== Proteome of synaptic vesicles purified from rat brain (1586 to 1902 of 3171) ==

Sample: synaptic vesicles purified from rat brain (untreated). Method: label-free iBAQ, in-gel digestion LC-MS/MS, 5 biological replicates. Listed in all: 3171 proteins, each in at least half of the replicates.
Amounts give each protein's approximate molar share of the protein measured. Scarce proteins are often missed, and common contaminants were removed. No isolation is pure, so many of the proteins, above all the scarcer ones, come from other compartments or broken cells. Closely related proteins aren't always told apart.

1586. Tmcc1 – Transmembrane and coiled-coil domain family 1 [6.7 ppm]
1587. Chl1 – Neural cell adhesion molecule L1-like protein [6.7 ppm]
1588. Adam22 – ADAM metallopeptidase domain 22 [6.7 ppm]
1589. Ndfip2 – Nedd4 family interacting protein 2 [6.7 ppm]
1590. Gnb4 – Guanine nucleotide-binding protein subunit beta-4 [6.7 ppm]
1591. Acyp2 – Acylphosphatase-2 [6.7 ppm]
1592. Grhpr – Glyoxylate reductase/hydroxypyruvate reductase [6.6 ppm]
1593. Sec61a1 – Protein transport protein Sec61 subunit alpha isoform 1 [6.6 ppm, usual location: endoplasmic reticulum]
1594. Kit – Tyrosine-protein kinase receptor [6.6 ppm]
1595. Hnrnpm – Heterogeneous nuclear ribonucleoprotein M [6.6 ppm, usual location: nucleus]
1596. Tsc1 – Hamartin [6.6 ppm, usual location: lysosome and cytoplasm]
1597. Dbt – Dihydrolipoamide acetyltransferase component of pyruvate dehydrogenase complex [6.6 ppm]
1598. M0R9Y7 [6.5 ppm]
1599. Gstt2 – Glutathione S-transferase theta-2 [6.5 ppm, usual location: cytoplasm and cytosol]
1600. Eno2 – Gamma-enolase [6.5 ppm, usual location: cytoplasm and cell membrane]
1601. Ero1a – ERO1-like protein alpha [6.5 ppm, usual location: endoplasmic reticulum and Golgi]
1602. Ergic3 – Endoplasmic reticulum-Golgi intermediate compartment protein [6.5 ppm]
1603. Psme4 – Proteasome activator complex subunit 4 [6.5 ppm]
1604. Necap2 – Adaptin ear-binding coat-associated protein 2 [6.5 ppm, usual location: cytoplasmic vesicle and clathrin-coated vesicle membrane]
1605. Sorcs2 – Sortilin-related VPS10 domain containing receptor 2 [6.5 ppm]
1606. Neurl4 – Neuralized-like protein 4 [6.5 ppm]
1607. Ttc9 – Tetratricopeptide repeat domain 9 [6.5 ppm]
1608. Dpysl3 – Dihydropyrimidinase-related protein 3 [6.5 ppm, usual location: cytoplasm and cell projection]
1609. Rab32 [6.5 ppm]
1610. Pc – Pyruvate carboxylase, mitochondrial [6.5 ppm, usual location: mitochondrion]
1611. Gps1 – COP9 signalosome complex subunit 1 [6.5 ppm, usual location: cytoplasm and nucleus]
1612. Ufsp2 – Ufm1-specific protease 2 [6.5 ppm, usual location: endoplasmic reticulum and cytoplasm]
1613. Lgi3 – Leucine-rich repeat LGI family, member 3 [6.4 ppm]
1614. Coq5 – 2-methoxy-6-polyprenyl-1,4-benzoquinol methylase, mitochondrial [6.4 ppm, usual location: mitochondrion]
1615. Pygl – Glycogen phosphorylase, liver form [6.4 ppm, detected in 4 of 5, usual location: cytoplasm and cytosol]
1616. Ubl3 – Ubiquitin-like protein 3 [6.4 ppm, usual location: cell membrane]
1617. Cdk5r2 – Cyclin-dependent kinase 5 regulatory subunit 2 [6.4 ppm]
1618. Prkaa2 – 5'-AMP-activated protein kinase catalytic subunit alpha-2 [6.4 ppm, usual location: cytoplasm and nucleus]
1619. Pip4p2 – Type 2 phosphatidylinositol 4,5-bisphosphate 4-phosphatase [6.4 ppm, usual location: late endosome membrane and lysosome]
1620. Eloc – Elongin-C [6.4 ppm, usual location: nucleus]
1621. Stmn3 – Stathmin-3 [6.4 ppm, usual location: Golgi and cell projection]
1622. Fabp5 – Fatty acid-binding protein 5 [6.4 ppm, usual location: cytoplasm and nucleus]
1623. Spryd3 – SPRY domain containing 3 [6.3 ppm]
1624. Chid1 – Chitinase domain-containing protein 1 [6.3 ppm, usual location: secreted and lysosome]
1625. Tm7sf2 [6.3 ppm]
1626. Arfgef2 – Brefeldin A-inhibited guanine nucleotide-exchange protein 2 [6.3 ppm, usual location: cytoplasm and membrane]
1627. Ccdc177 – Coiled-coil domain containing 177 [6.3 ppm]
1628. Hscb – Iron-sulfur cluster co-chaperone protein HscB [6.3 ppm, detected in 4 of 5]
1629. Tmem50a – Tmem50a protein [6.3 ppm]
1630. Psmb10 – Proteasome subunit beta type-10 [6.2 ppm, usual location: cytoplasm and nucleus]
1631. Usp8 – Ubiquitin carboxyl-terminal hydrolase [6.2 ppm]
1632. Dusp12 – Dual specificity protein phosphatase 12 [6.2 ppm, usual location: nucleus and cytoplasm]
1633. Slc22a23 – Solute carrier family 22 member 23 [6.2 ppm, usual location: membrane]
1634. Pigs – GPI-anchor transamidase component PIGS [6.2 ppm, usual location: endoplasmic reticulum]
1635. Sri – LOC683667 protein [6.2 ppm]
1636. Ncdn – Neurochondrin [6.1 ppm, usual location: cytoplasm and cytosol]
1637. Washc4 – WASH complex subunit 4 [6.1 ppm]
1638. Mapkap1 – Target of rapamycin complex 2 subunit MAPKAP1 [6.1 ppm, usual location: cell membrane and endoplasmic reticulum]
1639. Pclo – Protein piccolo [6.1 ppm, usual location: presynaptic active zone]
1640. Hapln1 – Hyaluronan and proteoglycan link protein 1 [6.1 ppm, usual location: secreted and extracellular space]
1641. Map4k3 – Mitogen-activated protein kinase kinase kinase kinase 3 [6 ppm]
1642. Rasgrp1 – RAS guanyl-releasing protein 1 [6 ppm, usual location: cytoplasm and cytosol]
1643. Ago2 – Protein argonaute-2 [6 ppm, usual location: cytoplasm and p-body]
1644. Mag – Myelin-associated glycoprotein [6 ppm, usual location: cell membrane and membrane raft]
1645. Rftn2 – Raftlin family member 2 [6 ppm]
1646. Prkar1b – cAMP-dependent protein kinase type I-beta regulatory subunit [6 ppm, usual location: cell membrane]
1647. Pik3ip1 – Phosphoinositide-3-kinase-interacting protein 1 [5.9 ppm, usual location: cell membrane]
1648. Ptp4a1 – Protein tyrosine phosphatase type IVA 1 [5.9 ppm, usual location: cell membrane and early endosome]
1649. Anapc10 – Anaphase-promoting complex subunit 10 [5.9 ppm]
1650. Vps41 – Vacuolar protein sorting-associated protein 41 homolog [5.9 ppm]
1651. Asah2 – Neutral ceramidase [5.9 ppm, usual location: cell membrane and membrane raft]
1652. Cd82 – CD82 antigen [5.9 ppm, usual location: cell membrane]
1653. Scarb2 – Lysosome membrane protein 2 [5.9 ppm, usual location: lysosome]
1654. Nudt16l1 – Tudor-interacting repair regulator protein [5.9 ppm]
1655. Manf – Mesencephalic astrocyte-derived neurotrophic factor [5.9 ppm, usual location: secreted and endoplasmic reticulum]
1656. Magoh – Protein mago nashi homolog [5.9 ppm, usual location: nucleus and cytoplasm]
1657. Zdhhc20 – Palmitoyltransferase [5.9 ppm]
1658. Ogdhl – 2-oxoglutarate dehydrogenase-like, mitochondrial [5.9 ppm, usual location: mitochondrion]
1659. Alox5 – Polyunsaturated fatty acid 5-lipoxygenase [5.9 ppm, usual location: cytoplasm and nucleus]
1660. Pgs1 – CDP-diacylglycerol--glycerol-3-phosphate 3-phosphatidyltransferase [5.8 ppm]
1661. Dip2a – Disco-interacting protein 2 homolog A [5.8 ppm]
1662. Cr1l – Complement component receptor 1-like protein [5.8 ppm, usual location: membrane]
1663. Wwox – WW domain-containing oxidoreductase [5.8 ppm, detected in 4 of 5]
1664. Serpinh1 – Serpin H1 [5.8 ppm, usual location: endoplasmic reticulum]
1665. Yars1 – Tyrosine--tRNA ligase, cytoplasmic [5.8 ppm, usual location: cytoplasm and nucleus]
1666. Eif3l – Eukaryotic translation initiation factor 3 subunit L [5.8 ppm]
1667. Hsp90ab1 – Heat shock protein HSP 90-beta [5.8 ppm, usual location: cytoplasm and melanosome]
1668. Dgkb – Diacylglycerol kinase beta [5.8 ppm, usual location: postsynaptic cell membrane and cell membrane]
1669. Hint3 – Adenosine 5'-monophosphoramidase HINT3 [5.8 ppm, usual location: cytoplasm and nucleus]
1670. Cyb5r1 – NADH-cytochrome b5 reductase 1 [5.8 ppm, usual location: membrane]
1671. Hdlbp – Vigilin [5.7 ppm, usual location: cytoplasm and nucleus]
1672. Gmpr – GMP reductase 1 [5.7 ppm]
1673. Txn – Thioredoxin [5.7 ppm, usual location: nucleus and cytoplasm]
1674. Ppp3ca – Protein phosphatase 3 catalytic subunit alpha [5.7 ppm, usual location: cytoplasm and cell membrane]
1675. Ptrh2 [5.7 ppm]
1676. Cdh2 – Cadherin-2 [5.7 ppm, usual location: cell membrane and sarcolemma]
1677. Rsu1 – Ras suppressor protein 1 [5.7 ppm]
1678. Nudt21 – Cleavage and polyadenylation specificity factor subunit 5 [5.7 ppm, usual location: nucleus and cytoplasm]
1679. Inpp5a – Inositol polyphosphate-5-phosphatase A [5.7 ppm, usual location: cell membrane and cell projection]
1680. Gfap – Glial fibrillary acidic protein [5.7 ppm, usual location: cytoplasm]
1681. Snrpd2 – Small nuclear ribonucleoprotein Sm D2 [5.7 ppm]
1682. Samhd1 – Deoxynucleoside triphosphate triphosphohydrolase SAMHD1 [5.6 ppm]
1683. Snx19 – Sorting nexin 19 [5.6 ppm]
1684. Snx14 – Sorting nexin-14 [5.6 ppm]
1685. Pheta1 – Sesquipedalian-1 [5.6 ppm, detected in 4 of 5, usual location: early endosome and recycling endosome]
1686. Cyrib – Fam49b protein [5.6 ppm]
1687. Nmt1 – Glycylpeptide N-tetradecanoyltransferase 1 [5.6 ppm, usual location: cytoplasm and cytosol]
1688. Vps8 – VPS8 subunit of CORVET complex [5.6 ppm]
1689. Phf24 – PHD finger protein 24 [5.6 ppm]
1690. Ctnnd1 – Catenin delta 1 [5.6 ppm]
1691. Gria1 – Glutamate receptor 1 [5.6 ppm, usual location: cell membrane and endoplasmic reticulum]
1692. Carmil1 – Capping protein regulator and myosin 1 linker 1 [5.6 ppm]
1693. Abca3 – Phospholipid-transporting ATPase ABCA3 [5.5 ppm, usual location: endosome and multivesicular body membrane]
1694. Tubgcp4 – Gamma-tubulin complex component [5.5 ppm]
1695. Rictor – RPTOR independent companion of MTOR, complex 2 [5.5 ppm]
1696. Ezr – Ezrin [5.5 ppm, usual location: apical cell membrane and cell projection]
1697. Gemin2 – Gem-associated protein 2 [5.4 ppm, detected in 4 of 5, usual location: nucleus and gem]
1698. Coq3 – Ubiquinone biosynthesis O-methyltransferase, mitochondrial [5.4 ppm, usual location: mitochondrion]
1699. Ddb1 – DNA damage-binding protein 1 [5.4 ppm, usual location: cytoplasm and nucleus]
1700. Nova1 – RNA-binding protein Nova-1 [5.4 ppm, usual location: nucleus]
1701. Cops2 – COP9 signalosome complex subunit 2 [5.4 ppm, usual location: cytoplasm and nucleus]
1702. Trim2 – Tripartite motif-containing protein 2 [5.4 ppm]
1703. Prdx5 – Peroxiredoxin-5, mitochondrial [5.4 ppm, usual location: mitochondrion and cytoplasm]
1704. Plxdc2 – Plexin domain containing 2 [5.4 ppm]
1705. Rock2 – Rho-associated protein kinase 2 [5.4 ppm, usual location: cytoplasm and cell membrane]
1706. Brcc3 – Lys-63-specific deubiquitinase BRCC36 [5.4 ppm, usual location: nucleus and cytoplasm]
1707. Neo1 – Neogenin [5.4 ppm, usual location: cell membrane]
1708. Hm13 – MCTS family member 2 [5.3 ppm]
1709. Ptpn5 – Tyrosine-protein phosphatase non-receptor type 5 [5.3 ppm, usual location: cytoplasm]
1710. Cdc27 – Cell division cycle protein 27 homolog [5.3 ppm, usual location: nucleus and cytoplasm]
1711. Prkar2b – cAMP-dependent protein kinase type II-beta regulatory subunit [5.3 ppm, usual location: cytoplasm and cell membrane]
1712. Mgst3 – Microsomal glutathione S-transferase 3 [5.3 ppm]
1713. Pomgnt2 – Protein O-linked-mannose beta-1,4-N-acetylglucosaminyltransferase 2 [5.3 ppm, usual location: endoplasmic reticulum]
1714. Gpr37 – Prosaposin receptor GPR37 [5.3 ppm, usual location: cell projection and dendrite]
1715. Cdk18 – Cyclin-dependent kinase 18 [5.3 ppm]
1716. Anapc4 – Anaphase-promoting complex subunit 4 [5.3 ppm]
1717. Ptgfrn – Prostaglandin F2 receptor negative regulator [5.3 ppm, usual location: endoplasmic reticulum and Golgi]
1718. Eif2s2 [5.2 ppm]
1719. Ppp1r9b – Neurabin-2 [5.2 ppm, usual location: cytoplasm and cytoskeleton]
1720. Dctn5 – Dynactin subunit 5 [5.2 ppm]
1721. Psd3 [5.2 ppm]
1722. Tmcc2 – Transmembrane and coiled-coil domain family 2 [5.2 ppm]
1723. Dlg1 – Disks large homolog 1 [5.2 ppm, usual location: cell membrane and basolateral cell membrane]
1724. Mobp – Myelin-associated oligodendrocyte basic protein [5.2 ppm, detected in 4 of 5, usual location: cytoplasm and perinuclear region]
1725. Slc30a1 – Proton-coupled zinc antiporter SLC30A1 [5.2 ppm, usual location: cell membrane and basolateral cell membrane]
1726. Tbl2 [5.2 ppm]
1727. Ccdc47 – PAT complex subunit CCDC47 [5.2 ppm, usual location: endoplasmic reticulum and rough endoplasmic reticulum membrane]
1728. Olfm1 – Noelin [5.2 ppm, usual location: secreted and synapse]
1729. Jam3 – Junctional adhesion molecule C [5.2 ppm, usual location: cell membrane and cell junction]
1730. Aldh1l1 – Cytosolic 10-formyltetrahydrofolate dehydrogenase [5.2 ppm, usual location: cytoplasm and cytosol]
1731. Ier3ip1 – Immediate early response 3-interacting protein 1 [5.2 ppm, usual location: endoplasmic reticulum]
1732. Cnpy2 – Canopy FGF signaling regulator 2 [5.2 ppm]
1733. Sec11c – Signal peptidase complex catalytic subunit SEC11C [5.1 ppm, usual location: endoplasmic reticulum]
1734. Phactr1 – Phosphatase and actin regulator 1 [5.1 ppm, usual location: cytoplasm and synapse]
1735. Eif2a – Eukaryotic translation initiation factor 2A [5.1 ppm, detected in 4 of 5]
1736. Nptx2 – Neuronal pentraxin-2 [5.1 ppm, usual location: secreted]
1737. Dnaja4 – DnaJ (Hsp40) homolog, subfamily A, member 4 [5.1 ppm]
1738. Zc2hc1a – Zinc finger C2HC domain-containing protein 1A [5.1 ppm, detected in 3 of 5]
1739. Map6d1 [5.1 ppm]
1740. Cul7 – Cullin-7 [5.1 ppm, usual location: cytoplasm and cytoskeleton]
1741. Dgki – Diacylglycerol kinase iota [5.1 ppm, usual location: cell projection and axon]
1742. Snx25 – Sorting nexin 25 [5.1 ppm]
1743. Clcn5 – H(+)/Cl(-) exchange transporter 5 [5.1 ppm, usual location: Golgi and endosome membrane]
1744. Paqr4 – Progestin and adipoQ receptor family member 4 [5 ppm]
1745. Zwint – Outer kinetochore KNL1 complex subunit ZWINT [5 ppm, usual location: nucleus and chromosome]
1746. Fam49a [5 ppm]
1747. Coq9 – Ubiquinone biosynthesis protein COQ9, mitochondrial [5 ppm, usual location: mitochondrion]
1748. Acsl5 – Long-chain-fatty-acid--CoA ligase 5 [5 ppm, usual location: mitochondrion and endoplasmic reticulum]
1749. Dgkq – Diacylglycerol kinase theta [5 ppm, usual location: cytoplasm and cytosol]
1750. Kcna2/Kcna1/Kcna3 – Potassium voltage-gated channel subfamily A member 2 [5 ppm, usual location: cell membrane and membrane]
1751. Aup1 – Lipid droplet-regulating VLDL assembly factor AUP1 [5 ppm, usual location: endoplasmic reticulum and lipid droplet]
1752. Rtn4ip1 [5 ppm]
1753. Plpp6 – Polyisoprenoid diphosphate/phosphate phosphohydrolase PLPP6 [4.9 ppm, usual location: endoplasmic reticulum and nucleus]
1754. Slc25a4 – ADP/ATP translocase 1 [4.9 ppm, usual location: mitochondrion and membrane]
1755. LOC681355 [4.9 ppm, detected in 4 of 5]
1756. Stxbp6 – Syntaxin-binding protein 6 [4.9 ppm]
1757. Vps4a – Vacuolar protein sorting-associated protein 4A [4.9 ppm, usual location: late endosome membrane and midbody]
1758. Derl1 [4.9 ppm]
1759. Rmc1 – Regulator of MON1-CCZ1 complex [4.9 ppm]
1760. Tsg101 – Tumor susceptibility gene 101 protein [4.9 ppm, usual location: cytoplasm and early endosome membrane]
1761. Hnrnpdl – Heterogeneous nuclear ribonucleoprotein D-like [4.9 ppm, detected in 4 of 5, usual location: nucleus and cytoplasm]
1762. Rint1 – RAD50-interacting protein 1 [4.9 ppm]
1763. Lamtor4 – Ragulator complex protein LAMTOR4 [4.9 ppm]
1764. Spred1 [4.9 ppm]
1765. Eif3e – Eukaryotic translation initiation factor 3 subunit E [4.9 ppm, usual location: cytoplasm and nucleus]
1766. Ube2d3/Ube2d2b/Ube2d2 – Ubiquitin-conjugating enzyme E2 D3 [4.9 ppm, detected in 4 of 5, usual location: cell membrane and endosome membrane]
1767. Lasp1 – LIM and SH3 domain protein 1 [4.8 ppm, usual location: cytoplasm and cell cortex]
1768. Mospd1 – Motile sperm domain-containing protein 1 [4.8 ppm, usual location: endoplasmic reticulum and Golgi]
1769. Pon2 – Serum paraoxonase/arylesterase 2 [4.8 ppm, usual location: membrane]
1770. Slc7a5 – Large neutral amino acids transporter small subunit 1 [4.8 ppm, usual location: apical cell membrane and cell membrane]
1771. Clstn1 – Calsyntenin-1 [4.8 ppm, usual location: postsynaptic cell membrane and endoplasmic reticulum]
1772. Msmo1 – Methylsterol monooxygenase 1 [4.8 ppm, usual location: endoplasmic reticulum]
1773. ENSRNOG00000066746 – Glyceraldehyde-3-phosphate dehydrogenase [4.8 ppm, detected in 4 of 5]
1774. Sh2d5 [4.8 ppm]
1775. Pip4k2c – Phosphatidylinositol 5-phosphate 4-kinase type-2 gamma [4.8 ppm, usual location: endoplasmic reticulum and cytoplasm]
1776. Poglut1 – Protein O-glucosyltransferase 1 [4.7 ppm, usual location: endoplasmic reticulum]
1777. Elmod2 – ELMO domain containing 2 [4.7 ppm]
1778. Ppp1r13b – Protein phosphatase 1, regulatory subunit 13B [4.7 ppm]
1779. Ptprs – Receptor-type tyrosine-protein phosphatase S [4.7 ppm, usual location: cell membrane and cell projection]
1780. Arl5a – ADP-ribosylation factor-like protein 5A [4.7 ppm]
1781. Lss – Lanosterol synthase [4.7 ppm, usual location: endoplasmic reticulum]
1782. Ube2h – Ubiquitin-conjugating enzyme E2 H [4.7 ppm]
1783. Pip4k2a – Phosphatidylinositol 5-phosphate 4-kinase type-2 alpha [4.7 ppm, usual location: cell membrane and nucleus]
1784. Vps13c – Vacuolar protein sorting 13 homolog C [4.6 ppm]
1785. Gh1 – Somatotropin [4.6 ppm, usual location: secreted]
1786. Cybc1 – Cytochrome b-245 chaperone 1 [4.6 ppm, usual location: endoplasmic reticulum]
1787. Gid4 [4.6 ppm]
1788. Blmh – Bleomycin hydrolase [4.6 ppm, usual location: cytoplasm and cytoplasmic granule]
1789. Fig4 [4.6 ppm]
1790. Tusc3 – Tumor suppressor candidate 3 [4.6 ppm]
1791. Aifm3 – Apoptosis-inducing factor 3 [4.6 ppm]
1792. Rdh16 – Retinol dehydrogenase 16 [4.6 ppm, usual location: microsome membrane and endoplasmic reticulum]
1793. Cand1 – Cullin-associated NEDD8-dissociated protein 1 [4.6 ppm, usual location: cytoplasm and nucleus]
1794. Gsr – Glutathione reductase [4.6 ppm, usual location: mitochondrion and cytoplasm]
1795. Coq6 – Ubiquinone biosynthesis monooxygenase COQ6, mitochondrial [4.6 ppm, usual location: mitochondrion and Golgi]
1796. Slmap – Sarcolemmal membrane-associated protein [4.6 ppm, usual location: cell membrane and sarcolemma]
1797. Abhd3 – Phospholipase ABHD3 [4.6 ppm]
1798. Lap3 – Cytosol aminopeptidase [4.6 ppm, usual location: cytoplasm]
1799. Ipo4 – Importin 4 [4.5 ppm, detected in 4 of 5]
1800. Pkp1 – Plakophilin-1 [4.5 ppm]
1801. Mon2 – Protein MON2 homolog [4.5 ppm]
1802. Tanc2 – Protein TANC2 [4.5 ppm, usual location: cell projection and dendritic spine]
1803. Hpca – Neuron-specific calcium-binding protein hippocalcin [4.5 ppm, usual location: cytoplasm and cytosol]
1804. Tomm70 – Mitochondrial import receptor subunit TOM70 [4.5 ppm, usual location: mitochondrion]
1805. Mtch2 – Mitochondrial carrier 2 [4.5 ppm]
1806. Lamtor1 – Ragulator complex protein LAMTOR1 [4.5 ppm, usual location: lysosome and late endosome membrane]
1807. Icam5 – Intercellular adhesion molecule 5 [4.5 ppm]
1808. Atp5f1b – ATP synthase F(1) complex catalytic subunit beta, mitochondrial [4.5 ppm, detected in 4 of 5, usual location: mitochondrion]
1809. Fam98c – Family with sequence similarity 98, member C [4.5 ppm]
1810. Opalin – Opalin [4.5 ppm]
1811. Ctnna1 [4.5 ppm]
1812. Kdsr – 3-ketodihydrosphingosine reductase [4.5 ppm]
1813. Ilk – Scaffold protein ILK [4.4 ppm, usual location: cell junction and focal adhesion]
1814. Bbs5 [4.4 ppm]
1815. Wls – Protein wntless homolog [4.4 ppm, usual location: Golgi and cytoplasmic vesicle membrane]
1816. Tubb6 [4.4 ppm]
1817. Psen1 – Presenilin-1 [4.4 ppm, usual location: endoplasmic reticulum and Golgi]
1818. Wdr11 – WD repeat domain 11 [4.4 ppm]
1819. Syt13 – Synaptotagmin-13 [4.4 ppm, usual location: membrane]
1820. Efcab6 – EF-hand calcium binding domain 6 [4.4 ppm]
1821. Gnai3 – Guanine nucleotide-binding protein G(i) subunit alpha-3 [4.4 ppm, usual location: cytoplasm and cell membrane]
1822. Slc4a4 – Electrogenic sodium bicarbonate cotransporter 1 [4.4 ppm, usual location: basolateral cell membrane and cell membrane]
1823. Tnc – Tenascin [4.4 ppm]
1824. Syk – Tyrosine-protein kinase SYK [4.4 ppm, usual location: cell membrane and cytoplasm]
1825. Septin2 – Septin-2 [4.4 ppm, usual location: cytoplasm and cytoskeleton]
1826. Armc10 – Armadillo repeat-containing protein 10 [4.4 ppm, usual location: endoplasmic reticulum and mitochondrion]
1827. Scn3b – Sodium channel regulatory subunit beta-3 [4.4 ppm, usual location: cell membrane]
1828. Mink1 – Misshapen-like kinase 1 [4.4 ppm, usual location: cytoplasm and postsynaptic density]
1829. Rcbtb1 – RCC1 and BTB domain containing protein 1 [4.4 ppm]
1830. Plcb4 – 1-phosphatidylinositol 4,5-bisphosphate phosphodiesterase beta-4 [4.3 ppm, usual location: cell membrane]
1831. Cops6 – COP9 signalosome complex subunit 6 [4.3 ppm]
1832. Prkg2 – cGMP-dependent protein kinase 2 [4.3 ppm, detected in 4 of 5, usual location: apical cell membrane and cell membrane]
1833. Spry2 – Protein sprouty homolog 2 [4.3 ppm]
1834. Prdx6 – Peroxiredoxin-6 [4.3 ppm, usual location: cytoplasm and lysosome]
1835. Slc35b4 – Solute carrier family 35 member B4 [4.3 ppm]
1836. Cops8 – COP9 signalosome complex subunit 8 [4.3 ppm, usual location: cytoplasm and nucleus]
1837. Msi2 – Musashi RNA-binding protein 2 [4.3 ppm, detected in 4 of 5]
1838. Rab3gap1 – Rab3 GTPase-activating protein catalytic subunit [4.2 ppm, usual location: cytoplasm and endoplasmic reticulum]
1839. Tbc1d7 – TBC1 domain family member 7 [4.2 ppm]
1840. Scn1b – Sodium channel regulatory subunit beta-1 [4.2 ppm, detected in 4 of 5, usual location: cell membrane and perikaryon]
1841. Gmppb [4.2 ppm]
1842. Map2k4 – Dual specificity mitogen-activated protein kinase kinase 4 [4.2 ppm]
1843. Kif21a – Kinesin-like protein [4.2 ppm]
1844. Akap7 – A-kinase anchor protein 7 isoforms delta and gamma [4.2 ppm, usual location: nucleus and cytoplasm]
1845. Ptprt – Protein-tyrosine-phosphatase [4.2 ppm]
1846. Jakmip3 – Janus kinase and microtubule interacting protein 3 [4.2 ppm]
1847. Dhx29 – ATP-dependent RNA helicase DHX29 [4.2 ppm]
1848. C1qtnf4 [4.2 ppm]
1849. Capn5 – Calpain-5 [4.2 ppm]
1850. Cops5 – COP9 signalosome complex subunit 5 [4.2 ppm]
1851. Susd4 – Sushi domain-containing protein 4 [4.2 ppm]
1852. Hycc2 – Family with sequence similarity 126, member B [4.2 ppm]
1853. Cntn2 – Contactin-2 [4.2 ppm, usual location: cell membrane]
1854. Cnot9 – CCR4-NOT transcription complex subunit 9 [4.2 ppm, usual location: nucleus and cytoplasm]
1855. Sphk2 [4.1 ppm]
1856. Adgrg1 – Adhesion G-protein coupled receptor G1 [4.1 ppm, usual location: cell membrane and secreted]
1857. Npm1 – Nucleophosmin [4.1 ppm, detected in 4 of 5, usual location: nucleus and nucleolus]
1858. Bok – Bcl-2-related ovarian killer protein [4.1 ppm, usual location: mitochondrion and endoplasmic reticulum]
1859. Tubg2 – Tubulin gamma chain [4.1 ppm]
1860. Adpgk – ADP-dependent glucokinase [4.1 ppm]
1861. Eif3i – Eukaryotic translation initiation factor 3 subunit I [4.1 ppm, detected in 4 of 5, usual location: cytoplasm]
1862. Lgals8 – Galectin-8 [4.1 ppm, usual location: cytoplasmic vesicle and cytoplasm]
1863. Chmp2a [4.1 ppm]
1864. Slc11a2 – Natural resistance-associated macrophage protein 2 [4.1 ppm, usual location: Golgi and early endosome membrane]
1865. Fdft1 – Squalene synthase [4.1 ppm, usual location: endoplasmic reticulum]
1866. Copg1 – Coatomer subunit gamma-1 [4.1 ppm, usual location: cytoplasm and cytosol]
1867. Commd7 – COMM domain containing 7 [4.1 ppm]
1868. Ptpn1 – Tyrosine-protein phosphatase non-receptor type 1 [4 ppm, usual location: endoplasmic reticulum]
1869. Vps28 – Vacuolar protein sorting-associated protein 28 homolog [4 ppm, usual location: cytoplasm and endosome]
1870. Mapk3 – Mitogen-activated protein kinase 3 [4 ppm, usual location: cytoplasm and nucleus]
1871. Ascc1 – Activating signal cointegrator 1 complex subunit 1 [4 ppm]
1872. Tpp2 – Tripeptidyl-peptidase 2 [4 ppm, usual location: cytoplasm and nucleus]
1873. Plpp3 – Phospholipid phosphatase 3 [4 ppm, detected in 4 of 5, usual location: cell membrane and basolateral cell membrane]
1874. Ttc8 – Tetratricopeptide repeat protein 8 [4 ppm]
1875. Emc4 – ER membrane protein complex subunit 4 [4 ppm]
1876. Snx13 – Sorting nexin 13 [4 ppm]
1877. Cntnap4 – Contactin associated protein family member 4 [4 ppm]
1878. Timm44 – Mitochondrial import inner membrane translocase subunit TIM44 [3.9 ppm, usual location: mitochondrion]
1879. Prkcq – Protein kinase C theta type [3.9 ppm, usual location: cytoplasm and cell membrane]
1880. Apod – Apolipoprotein D [3.9 ppm, usual location: secreted]
1881. Aldoart2 – Fructose-bisphosphate aldolase [3.9 ppm, detected in 4 of 5]
1882. Dcakd – Dephospho-CoA kinase domain-containing protein [3.9 ppm]
1883. Ddah2 – Putative hydrolase DDAH2 [3.9 ppm, usual location: cytoplasm and mitochondrion]
1884. Tmt1a – Thiol methyltransferase 1A [3.9 ppm, detected in 4 of 5]
1885. Dock1 [3.9 ppm]
1886. Pin1 – Peptidyl-prolyl cis-trans isomerase [3.9 ppm]
1887. Shc3 – SHC-transforming protein 3 [3.9 ppm]
1888. B2m – Beta-2-microglobulin [3.9 ppm, usual location: secreted]
1889. Retreg1 – Reticulophagy regulator 1 [3.9 ppm, usual location: Golgi and endoplasmic reticulum]
1890. Gosr1 – Golgi SNAP receptor complex member 1 [3.9 ppm, usual location: Golgi]
1891. Lims1 – LIM and senescent cell antigen-like-containing domain protein [3.9 ppm]
1892. Slc44a1 – Choline transporter-like protein 1 [3.8 ppm, usual location: cell membrane and mitochondrion]
1893. Plcxd2 – Phosphatidylinositol-specific phospholipase C, X domain containing 2 [3.8 ppm]
1894. Abr – Active breakpoint cluster region-related protein [3.8 ppm, usual location: cell projection and dendritic spine]
1895. Pip5kl1 – Phosphatidylinositol-4-phosphate 5-kinase-like 1 [3.8 ppm]
1896. Slc7a8 – Large neutral amino acids transporter small subunit 2 [3.8 ppm, usual location: cell membrane and basolateral cell membrane]
1897. Them4 – Acyl-coenzyme A thioesterase THEM4 [3.8 ppm, detected in 4 of 5, usual location: cell membrane and cell projection]
1898. Cadps – Calcium-dependent secretion activator 1 [3.8 ppm, usual location: synapse and cytoplasmic vesicle]
1899. Eftud2 – 116 kDa U5 small nuclear ribonucleoprotein component [3.8 ppm]
1900. Fam120c – Family with sequence similarity 120 member C [3.8 ppm, detected in 4 of 5]
1901. Rtn4rl2 – Reticulon-4 receptor-like 2 [3.8 ppm, usual location: cell membrane and cell projection]
1902. Elavl2 – ELAV-like protein 2 [3.8 ppm]